# PLCXD2, PI-PLC X domain-containing protein 2 in Homo sapiens [Q0VAA5]

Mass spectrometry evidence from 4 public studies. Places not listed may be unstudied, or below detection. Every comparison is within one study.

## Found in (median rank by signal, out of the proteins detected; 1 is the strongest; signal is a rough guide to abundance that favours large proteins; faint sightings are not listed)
iPSC-derived dopaminergic neurons: rank 4900 of 8800 (1 study)

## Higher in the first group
chronic granulomatous disease vs healthy [purified blood neutrophil granulocytes from humans]: 1.5× (n=5)
cortical organoids (IDMA medium) vs undifferentiated iPSCs [10-week cortical organoids differentiated from human induced pluripotent stem cells vs human induced pluripotent stem cells (UCLiOO017-A-1 line)]: quantified only in IDMA organoid (n=3)
cortical organoids (BrainPhys medium) vs undifferentiated iPSCs [10-week cortical organoids differentiated from human induced pluripotent stem cells vs human induced pluripotent stem cells (UCLiOO017-A-1 line)]: quantified only in BrainPhys organoid (n=3)
day 3 of neuronal differentiation vs undifferentiated iPSCs [human KOLF2.1J iPSCs differentiated into neurons in culture]: quantified only in day 3 (n=5)
day 7 of neuronal differentiation vs undifferentiated iPSCs [human KOLF2.1J iPSCs differentiated into neurons in culture]: quantified only in day 7 (n=5)
day 10 of neuronal differentiation vs undifferentiated iPSCs [human KOLF2.1J iPSCs differentiated into neurons in culture]: quantified only in day 10 (n=5)
day 14 of neuronal differentiation vs undifferentiated iPSCs [human KOLF2.1J iPSCs differentiated into neurons in culture]: quantified only in day 14 (n=5)
day 21 of neuronal differentiation vs undifferentiated iPSCs [human KOLF2.1J iPSCs differentiated into neurons in culture]: quantified only in day 21 (n=5)